== Sus scrofa ERAP2 – Endoplasmic reticulum aminopeptidase 2 ==

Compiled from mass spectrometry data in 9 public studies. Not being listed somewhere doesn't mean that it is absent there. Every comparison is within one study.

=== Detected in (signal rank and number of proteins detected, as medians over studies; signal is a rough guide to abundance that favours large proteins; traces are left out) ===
distal colon | rank 800 of 3200 (1 study)
proximal colon | rank 900 of 3500 (1 study)
endometrium | rank 1300 of 5100 (1 study)
jejunum | rank 1300 of 3500 (1 study)
duodenum | rank 1400 of 3500 (1 study)
stomach fundus | rank 1200 of 2400 (1 study)
lung | rank 2000 of 6100 (1 study)
peripheral blood mononuclear cells | rank 1400 of 2800 (1 study)
lung | rank 1800 of 4600 (1 study)
lung upper lobe | rank 1400 of 2900 (1 study)
anterior pituitary cells | rank 2100 of 6400 (1 study)
stomach pylorus | rank 1500 of 3000 (1 study)
lung lower lobe | rank 1600 of 3200 (1 study)
liver | rank 2500 of 5600 (1 study)
ileum | rank 2000 of 3300 (1 study)
pancreatic ductal organoids | rank 4400 of 8300 (1 study)